# A0A087WZ62 Mannosyltransferase in Homo sapiens

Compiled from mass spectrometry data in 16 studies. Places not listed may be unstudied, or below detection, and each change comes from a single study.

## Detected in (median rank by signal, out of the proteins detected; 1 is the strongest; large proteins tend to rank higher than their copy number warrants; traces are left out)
  thoracic aorta | rank 2900 of 6800 (1 study)
  SW1463 cells | rank 3400 of 8600 (1 study)
  osteoblasts | rank 3200 of 7100 (1 study)
  bone marrow mesenchymal stem cells | rank 3400 of 7100 (1 study)
  craniopharyngioma | rank 3000 of 5300 (1 study)
  pancreatic islets | rank 2900 of 4700 (1 study)
  MIA PaCa-2 cells | rank 4100 of 8600 (1 study)
  SUM159PT cells | rank 3800 of 7200 (1 study)
  osteosarcoma cells | rank 3900 of 7100 (1 study)
  A375R cells | rank 3600 of 5600 (1 study)
  A375 cells | rank 3700 of 5800 (1 study)
  A549-ACE2 cells (Homo sapiens with Severe acute respiratory syndrome coronavirus 2) | rank 3900 of 6300 (1 study)
  A549-ACE2 cells | rank 3900 of 6300 (1 study)
  IMR-90 cells | rank 4600 of 8800 (1 study)
  giant cell tumor of bone cells | rank 4200 of 7000 (1 study)
  K029A cells | rank 4200 of 6600 (1 study)
  HCT116 cells | rank 4700 of 8300 (1 study)
  Ramos cells | rank 4600 of 6800 (1 study)
  HepG2 cells | rank 5300 of 8200 (1 study)

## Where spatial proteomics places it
  endoplasmic reticulum | SGBS adipocytes, iNeurons

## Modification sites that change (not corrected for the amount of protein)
  S249 phosphorylation (A0A087WZ62): human PANC-1 pancreatic carcinoma cells; vvDD-IL2 vaccinia virus infection vs mock: 1.4-fold higher (n=4)